Drosophila melanogaster RpL9 (Large ribosomal subunit protein uL6)

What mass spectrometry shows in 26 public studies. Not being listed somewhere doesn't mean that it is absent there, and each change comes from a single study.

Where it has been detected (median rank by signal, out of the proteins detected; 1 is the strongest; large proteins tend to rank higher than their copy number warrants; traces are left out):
• embryo [no. 92 of 1600 (1 study)]
• testis [no. 190 of 5700 (1 study)]
• prepupa [no. 230 of 6900 (1 study)]
• S2 cells [no. 120 of 1400 (1 study)]
• S2 cells (Drosophila melanogaster with Cricket paralysis virus) [no. 110 of 750 (2 studies, 87 to 130)]
• male accessory gland [no. 160 of 1500 (1 study)]
• trachea [no. 120 of 700 (1 study)]
• whole body [no. 270 of 3100 (3 studies, 230 to 280)]
• head [no. 330 of 4600 (4 studies, 220 to 960)]
• midgut [no. 300 of 1400 (3 studies, 170 to 350)]
• flight muscle [no. 420 of 2200 (1 study)]
• larva [no. 680 of 5100 (2 studies, 610 to 750)]
• S2R+ cells [no. 700 of 4200 (1 study)]
• female reproductive tract [no. 440 of 1700 (1 study)]
• preblastoderm embryo extract [no. 750 of 2500 (1 study)]

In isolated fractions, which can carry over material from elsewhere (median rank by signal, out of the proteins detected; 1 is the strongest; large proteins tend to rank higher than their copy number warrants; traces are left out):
• embryo, nucleus [no. 59 of 3600 (1 study)]
• L2-4 cells, soluble nuclear extract [no. 72 of 3800 (1 study)]
• L2-4 cells, chromatin [no. 70 of 3400 (1 study)]
• L2-4 cells, final pellet [no. 74 of 3300 (1 study)]
• L2-4 cells, cytoplasm [no. 77 of 3300 (1 study)]
• L2-4 cells, membranes [no. 90 of 3900 (1 study)]
• S2 cells, lipid droplets [no. 96 of 4100 (1 study)]
• embryo, nuclear matrix [no. 78 of 1300 (1 study)]
• Kc167 cells, nucleus [no. 330 of 3600 (1 study)]
• brain, mitochondria [no. 460 of 2000 (1 study)]

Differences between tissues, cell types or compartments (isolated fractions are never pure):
• jump muscle vs flight muscle, in Drosophila melanogaster: 1.5× lower (n=2)